== SIPA1L1 Signal induced proliferation associated 1 like 1, Sus scrofa [A0A4X1U128] ==

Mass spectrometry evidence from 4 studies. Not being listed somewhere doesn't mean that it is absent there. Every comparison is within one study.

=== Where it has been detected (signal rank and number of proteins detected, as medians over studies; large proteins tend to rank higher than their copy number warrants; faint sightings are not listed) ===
caudate nucleus [#1500 of 5100 (1 study)]
anterior pituitary cells [#2000 of 6400 (1 study)]
pancreas [#3600 of 6900 (1 study)]
pancreatic ductal organoids [#3900 of 8300 (1 study)]